Large subunit ribosomal protein L22 (CNAG_06447) in Cryptococcus neoformans [J9VZ02]

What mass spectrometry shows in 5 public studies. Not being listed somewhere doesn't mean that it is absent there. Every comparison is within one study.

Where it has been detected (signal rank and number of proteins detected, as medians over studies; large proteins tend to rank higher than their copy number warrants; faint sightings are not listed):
• cultured cells	rank 54 of 2700 (3 studies, 40 to 55)

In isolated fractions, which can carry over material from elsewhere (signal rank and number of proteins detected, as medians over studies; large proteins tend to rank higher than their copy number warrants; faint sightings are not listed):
• cultured cells, cytoplasm	rank 170 of 820 (1 study)

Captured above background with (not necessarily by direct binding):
• Dnj4-HA pull-down vs untagged wild-type control — anti-HA pull-downs from Cryptococcus neoformans var. grubii H99 cells grown in YPD — 3.3-fold (n=2)